PF3D7_1035700, Duffy binding-like merozoite surface protein in Plasmodium falciparum

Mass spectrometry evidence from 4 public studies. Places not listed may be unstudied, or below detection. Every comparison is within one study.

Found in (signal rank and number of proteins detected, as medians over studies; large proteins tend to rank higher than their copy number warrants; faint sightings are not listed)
- gametocytes — rank 1300 of 4300 (1 study)
- cultured cells — rank 1800 of 3900 (2 studies, 1200 to 2400)
- cultured cells (Plasmodium falciparum with Homo sapiens) — rank 1500 of 2500 (1 study)
- asexual blood stage (Plasmodium falciparum with Homo sapiens) — rank 2600 of 5900 (1 study)